# RETREG3 – Reticulophagy regulator family member 3, Chlorocebus sabaeus

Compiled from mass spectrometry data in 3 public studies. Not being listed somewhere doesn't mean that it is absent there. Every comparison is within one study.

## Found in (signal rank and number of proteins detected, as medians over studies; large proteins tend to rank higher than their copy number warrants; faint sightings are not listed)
- COS-7 cells | no. 3400 of 7900 (1 study)
- Vero E6 cells (Chlorocebus sabaeus with Severe acute respiratory syndrome coronavirus 2) | no. 3200 of 5300 (2 studies, 2700 to 3700)
- Vero E6 cells | no. 3700 of 6100 (1 study)